B3KR50 – cDNA FLJ33691 fis, clone BRAWH2002976, highly similar to GROWTH FACTOR RECEPTOR-BOUND PROTEIN 2, Homo sapiens

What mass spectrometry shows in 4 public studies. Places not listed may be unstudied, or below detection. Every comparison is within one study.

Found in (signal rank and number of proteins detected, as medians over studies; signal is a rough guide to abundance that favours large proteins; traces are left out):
• coronary artery smooth muscle cells | #1300 of 3600 (2 studies, 1200 to 1400)

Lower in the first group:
• interleukin-4 (M2a polarisation) vs M-CSF-only control, in surface proteins of human monocyte-derived macrophages differentiated in culture from CD14+ blood monocytes: 2-fold (n=2)

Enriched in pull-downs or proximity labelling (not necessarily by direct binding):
• anti-FLAG (FLAG-TCF7L1) pull-down vs IgG control, in chromatin immunoprecipitates from doxycycline-induced human H9-TCF7L1 embryonic stem cells: quantified only in FLAG-TCF7L1 (n=3)